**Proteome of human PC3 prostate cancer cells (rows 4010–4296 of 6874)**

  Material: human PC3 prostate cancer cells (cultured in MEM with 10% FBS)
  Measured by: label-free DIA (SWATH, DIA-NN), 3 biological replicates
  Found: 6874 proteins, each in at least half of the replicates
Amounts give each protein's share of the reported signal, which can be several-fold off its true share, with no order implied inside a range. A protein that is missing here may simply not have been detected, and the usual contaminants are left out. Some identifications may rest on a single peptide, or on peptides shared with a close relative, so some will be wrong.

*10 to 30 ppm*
gene	protein_name
AADAT	Kynurenine/alpha-aminoadipate aminotransferase, mitochondrial
AARSD1	Alanyl-tRNA editing protein Aarsd1
ABCC3	ATP-binding cassette sub-family C member 3
ABCC4	ATP-binding cassette sub-family C member 4
AFAP1	Actin filament-associated protein 1
AGAP3	Arf-GAP with GTPase, ANK repeat and PH domain-containing protein 3
AIFM2	Ferroptosis suppressor protein 1
AKAP13	A-kinase anchor protein 13
ALG12	Dol-P-Man:Man(7)GlcNAc(2)-PP-Dol alpha-1,6-mannosyltransferase
ANKLE2	Ankyrin repeat and LEM domain-containing protein 2
ANKRD40	Ankyrin repeat domain-containing protein 40
ANKS1A	Ankyrin repeat and SAM domain-containing protein 1A
APLF	Aprataxin and PNK-like factor
ARHGAP27	Rho GTPase-activating protein 27
ARHGEF16	Rho guanine nucleotide exchange factor 16
ARHGEF18	Rho guanine nucleotide exchange factor 18
ARIH1	E3 ubiquitin-protein ligase ARIH1
ARL6IP6	ADP-ribosylation factor-like protein 6-interacting protein 6
ARPIN	Arpin
ATP2B4	Plasma membrane calcium-transporting ATPase 4
AURKB	Aurora kinase B
BAIAP2L1	BAR/IMD domain-containing adapter protein 2-like 1
BCAR1	Breast cancer anti-estrogen resistance protein 1
BMI1/PCGF2	Polycomb complex protein BMI-1
BSCL2	Seipin
BUD13	BUD13 homolog
C5orf22	UPF0489 protein C5orf22
CALCOCO2	Calcium-binding and coiled-coil domain-containing protein 2
CARD19	Caspase recruitment domain-containing protein 19
CCDC127	Coiled-coil domain-containing protein 127
CCDC134	Coiled-coil domain-containing protein 134
CCNB1	G2/mitotic-specific cyclin-B1
CEP41	Centrosomal protein of 41 kDa
CLDND1	Claudin domain-containing protein 1
CNTNAP1	Contactin-associated protein 1
COG3	Conserved oligomeric Golgi complex subunit 3
COMMD3	COMM domain-containing protein 3
COMMD4	COMM domain-containing protein 4
COMMD7	COMM domain-containing protein 7
COX15	Heme A synthase COX15
COX19	Cytochrome c oxidase assembly protein COX19
CRYBG1	Beta/gamma crystallin domain-containing protein 1
CRYZL1	Quinone oxidoreductase-like protein 1
CTDP1	RNA polymerase II subunit A C-terminal domain phosphatase
CTR9	RNA polymerase-associated protein CTR9 homolog
CUL4A	Cullin-4A
CYB561	Transmembrane ascorbate-dependent reductase CYB561
CYB561D2	Transmembrane reductase CYB561D2
CYP2U1	Cytochrome P450 2U1
CYTH2	Cytohesin-2
D2HGDH	D-2-hydroxyglutarate dehydrogenase, mitochondrial
DAPK3	Death-associated protein kinase 3
DCAF1	DDB1- and CUL4-associated factor 1
DDHD1	Phospholipase DDHD1
DDX20	Probable ATP-dependent RNA helicase DDX20
DECR2	Peroxisomal 2,4-dienoyl-CoA reductase [(3E)-enoyl-CoA-producing]
DENND2B	DENN domain-containing protein 2B
DGAT1	Diacylglycerol O-acyltransferase 1
DGUOK	Deoxyguanosine kinase, mitochondrial
DKK1/DKK2	Dickkopf-related protein 1
DNAJC17	DnaJ homolog subfamily C member 17
DUS3L	tRNA-dihydrouridine(47) synthase [NAD(P)(+)]-like
DVL3	Segment polarity protein dishevelled homolog DVL-3
EARS2	Nondiscriminating glutamyl-tRNA synthetase EARS2, mitochondrial
ECHDC1	Ethylmalonyl-CoA decarboxylase
EDC3	Enhancer of mRNA-decapping protein 3
EDIL3	EGF-like repeat and discoidin I-like domain-containing protein 3
EGLN1	Egl nine homolog 1
ELAVL2	ELAV-like protein 2
ELP5	Elongator complex protein 5
EML1	Echinoderm microtubule-associated protein-like 1
EPHB4	Ephrin type-B receptor 4
ERAP2	Endoplasmic reticulum aminopeptidase 2
ERBB2	Receptor tyrosine-protein kinase erbB-2
ERC1	ELKS/Rab6-interacting/CAST family member 1
EXOSC1	Exosome complex component CSL4
EXOSC5	Exosome complex component RRP46
FAM133B	Protein FAM133B
FAM171A2	Protein FAM171A2
FBXO21	F-box only protein 21
FHIP2A	FHF complex subunit HOOK interacting protein 2A
FLOT2	Flotillin-2
FRMD6	FERM domain-containing protein 6
FRYL	Protein furry homolog-like
GABARAP	Gamma-aminobutyric acid receptor-associated protein
GADD45GIP1	Large ribosomal subunit protein mL64
GATB	Glutamyl-tRNA(Gln) amidotransferase subunit B, mitochondrial
GEMIN2	Gem-associated protein 2
GET1	Guided entry of tail-anchored proteins factor 1
GGCX	Vitamin K-dependent gamma-carboxylase
GNL2	Nucleolar GTP-binding protein 2
GNPTG	N-acetylglucosamine-1-phosphotransferase subunit gamma
GOLGA5	Golgin subfamily A member 5
GPCPD1	Glycerophosphocholine phosphodiesterase GPCPD1
GRPEL2	GrpE protein homolog 2, mitochondrial
GSTCD	Glutathione S-transferase C-terminal domain-containing protein
GTF2A1	Transcription initiation factor IIA subunit 1
GULP1	PTB domain-containing engulfment adapter protein 1
HAUS7	HAUS augmin-like complex subunit 7
HEATR5B	HEAT repeat-containing protein 5B
HIF1AN	Hypoxia-inducible factor 1-alpha inhibitor
HINT3	Adenosine 5'-monophosphoramidase HINT3
HOMER3	Homer protein homolog 3
HOOK1	Protein Hook homolog 1
HPS6	BLOC-2 complex member HPS6
IER3IP1	Immediate early response 3-interacting protein 1
IFT25	Intraflagellar transport protein 25 homolog
IKBKG	NF-kappa-B essential modulator
INTS10	Integrator complex subunit 10
IP6K1	Inositol hexakisphosphate kinase 1
IQGAP3	Ras GTPase-activating-like protein IQGAP3
IQSEC1	IQ motif and SEC7 domain-containing protein 1
ITPRID2	Protein ITPRID2
ITSN2	Intersectin-2
JUNB	Transcription factor JunB
KATNA1	Katanin p60 ATPase-containing subunit A1
KCNMA1	Calcium-activated potassium channel subunit alpha-1
KDM2A	Lysine-specific demethylase 2A
KIAA2013	Uncharacterized protein KIAA2013
KIF11	Kinesin-like protein KIF11
KIF21A	Kinesin-like protein KIF21A
KIF22	Kinesin-like protein KIF22
KRT20	Keratin, type I cytoskeletal 20
LARP4B	La-related protein 4B
LETMD1	LETM1 domain-containing protein 1
LLPH	Protein LLP homolog
LRP10	Low-density lipoprotein receptor-related protein 10
LRRC74B	Leucine-rich repeat-containing protein 74B
LRRFIP2	Leucine-rich repeat flightless-interacting protein 2
LRWD1	Leucine-rich repeat and WD repeat-containing protein 1
LUC7L	Putative RNA-binding protein Luc7-like 1
MAD1L1	Mitotic spindle assembly checkpoint protein MAD1
MAGED4	Melanoma-associated antigen D4
MALSU1	Mitochondrial assembly of ribosomal large subunit protein 1
MAP3K11	Mitogen-activated protein kinase kinase kinase 11
MCM3AP	Germinal-center associated nuclear protein
MEAK7	MTOR-associated protein MEAK7
MFN1	Mitofusin-1
MFSD10	Major facilitator superfamily domain-containing protein 10
MGME1	Mitochondrial genome maintenance exonuclease 1
MGMT	Methylated-DNA--protein-cysteine methyltransferase
MIOS	GATOR2 complex protein MIOS
MOCS3	Adenylyltransferase and sulfurtransferase MOCS3
MPHOSPH6	M-phase phosphoprotein 6
MRC2	C-type mannose receptor 2
MRPL30	Large ribosomal subunit protein uL30m
MRPL42	Large ribosomal subunit protein mL42
MRPS21	Small ribosomal subunit protein bS21m
MRRF	Ribosome-recycling factor, mitochondrial
MRTFB	Myocardin-related transcription factor B
MYCBP2	E3 ubiquitin-protein ligase MYCBP2
NABP2	SOSS complex subunit B1
NBN	Nibrin
NCAM2	Neural cell adhesion molecule 2
NCOA2	Nuclear receptor coactivator 2
NDC80	Kinetochore protein NDC80 homolog
NDUFB6	NADH dehydrogenase [ubiquinone] 1 beta subcomplex subunit 6
NF2	Merlin
NOP9	Nucleolar protein 9
NR2F2	COUP transcription factor 2
NSL1	Kinetochore-associated protein NSL1 homolog
NUDT16L1	Tudor-interacting repair regulator protein
NUFIP2	FMR1-interacting protein NUFIP2
NUP188	Nucleoporin NUP188
OSBPL11	Oxysterol-binding protein-related protein 11
PALLD	Palladin
PALMD	Palmdelphin
PAXBP1	PAX3- and PAX7-binding protein 1
PBRM1	Protein polybromo-1
PCIF1	mRNA (2'-O-methyladenosine-N(6)-)-methyltransferase
PCM1	Pericentriolar material 1 protein
PDCD2L	Programmed cell death protein 2-like
PDK2	[Pyruvate dehydrogenase (acetyl-transferring)] kinase isozyme 2, mitochondrial
PFDN4	Prefoldin subunit 4
PHRF1	PHD and RING finger domain-containing protein 1
PIH1D1	PIH1 domain-containing protein 1
PLAU	Urokinase-type plasminogen activator
PLCD3	1-phosphatidylinositol 4,5-bisphosphate phosphodiesterase delta-3
PLIN4	Perilipin-4
PLK1	Serine/threonine-protein kinase PLK1
POLR2I	DNA-directed RNA polymerase II subunit RPB9
POMGNT2	Protein O-linked-mannose beta-1,4-N-acetylglucosaminyltransferase 2
PPHLN1	Periphilin-1
PPP2CA	Serine/threonine-protein phosphatase 2A catalytic subunit alpha isoform
PPP2R1B	Serine/threonine-protein phosphatase 2A 65 kDa regulatory subunit A beta isoform
PRCC	Proline-rich protein PRCC
PRKAG2	5'-AMP-activated protein kinase subunit gamma-2
PRKCI	Protein kinase C iota type
PROCR	Endothelial protein C receptor
PRORP	Mitochondrial ribonuclease P catalytic subunit
PRPF38B	Pre-mRNA-splicing factor 38B
PTGS1	Prostaglandin G/H synthase 1
PTPMT1	Phosphatidylglycerophosphatase and protein-tyrosine phosphatase 1
RABGGTB	Geranylgeranyl transferase type-2 subunit beta
RAP2C	Ras-related protein Rap-2c
RARS2	Probable arginine--tRNA ligase, mitochondrial
RBCK1	RanBP-type and C3HC4-type zinc finger-containing protein 1
RBM15	RNA-binding protein 15
RBM5	RNA-binding protein 5
RCN2	Reticulocalbin-2
RDH10	Retinol dehydrogenase 10
RIOX2	Ribosomal oxygenase 2
RIPOR1	Rho family-interacting cell polarization regulator 1
RNASEH2C	Ribonuclease H2 subunit C
RNF13	E3 ubiquitin-protein ligase RNF13
RNF149	E3 ubiquitin-protein ligase RNF149
RNF31	E3 ubiquitin-protein ligase RNF31
RPP25L	Ribonuclease P protein subunit p25-like protein
RRS1	Ribosome biogenesis regulatory protein homolog
S100A14	Protein S100-A14
SCAF8	SR-related and CTD-associated factor 8
SCD	Stearoyl-CoA desaturase
SEC11C	Signal peptidase complex catalytic subunit SEC11C
SEC22A	Vesicle-trafficking protein SEC22a
SEPHS2	Selenide, water dikinase 2
SH3KBP1	SH3 domain-containing kinase-binding protein 1
SHARPIN	Sharpin
SIAE	Sialate O-acetylesterase
SIRT2	NAD-dependent protein deacetylase sirtuin-2
SLAIN2	SLAIN motif-containing protein 2
SLC17A5	Sialin
SLC20A1	Sodium-dependent phosphate transporter 1
SLC31A1	High affinity copper uptake protein 1
SLC37A4	Glucose-6-phosphate exchanger SLC37A4
SLC4A11	Solute carrier family 4 member 11
SLC4A1AP	Kanadaptin
SLC7A6	Y+L amino acid transporter 2
SLC9A6	Sodium/hydrogen exchanger 6
SLMAP	Sarcolemmal membrane-associated protein
SLX9	Ribosome biogenesis protein SLX9 homolog
SMAD3	Mothers against decapentaplegic homolog 3
SMDT1	Essential MCU regulator, mitochondrial
SMG5	Nonsense-mediated mRNA decay factor SMG5
SMG8	Nonsense-mediated mRNA decay factor SMG8
SOAT1	Sterol O-acyltransferase 1
SOX9	Transcription factor SOX-9
SPHK1	Sphingosine kinase 1
SRGAP2	SLIT-ROBO Rho GTPase-activating protein 2
SRR	Serine racemase
STEAP1	STEAP1 protein
STK25	Serine/threonine-protein kinase 25
STX16	Syntaxin-16
STX6	Syntaxin-6
SUGP2	SURP and G-patch domain-containing protein 2
SYS1	Protein SYS1 homolog
TAB1	TGF-beta-activated kinase 1 and MAP3K7-binding protein 1
TASOR	Protein TASOR
TBK1	Serine/threonine-protein kinase TBK1
TCEAL4	Transcription elongation factor A protein-like 4
TDRKH	Tudor and KH domain-containing protein
TEX2	Testis-expressed protein 2
TGOLN2	Trans-Golgi network integral membrane protein 2
TK2	Thymidine kinase 2, mitochondrial
TMED8	Protein TMED8
TMEM201	Transmembrane protein 201
TMEM245	Transmembrane protein 245
TMEM65	Transmembrane protein 65
TOM1L2	TOM1-like protein 2
TOP2A	DNA topoisomerase 2-alpha
TP53I11	Tumor protein p53-inducible protein 11
TRAPPC10	Trafficking protein particle complex subunit 10
TRIM56	E3 ubiquitin-protein ligase TRIM56
TRPM4	Transient receptor potential cation channel subfamily M member 4
TRUB1	Pseudouridylate synthase TRUB1
TSC2	Tuberin
TSEN34	tRNA-splicing endonuclease subunit Sen34
UBIAD1	UbiA prenyltransferase domain-containing protein 1
UQCR11	Cytochrome b-c1 complex subunit 10
USP25	Ubiquitin carboxyl-terminal hydrolase 25
UTP3	Something about silencing protein 10
VTI1A	Vesicle transport through interaction with t-SNAREs homolog 1A
WDFY1	WD repeat and FYVE domain-containing protein 1
WDR55	WD repeat-containing protein 55
WDR7	WD repeat-containing protein 7
XPO6	Exportin-6
XRN1	5'-3' exoribonuclease 1
YEATS2	YEATS domain-containing protein 2
YTHDF1	YTH domain-containing family protein 1
ZC3HC1	Zinc finger C3HC-type protein 1
ZDHHC3	Palmitoyltransferase ZDHHC3
ZHX2	Zinc fingers and homeoboxes protein 2
ZMYM4	Zinc finger MYM-type protein 4
ZNF579	Zinc finger protein 579
ZNF706	Zinc finger protein 706
ZWILCH	Protein zwilch homolog
ZWINT	Outer kinetochore KNL1 complex subunit ZWINT
ZYG11B	Protein zyg-11 homolog B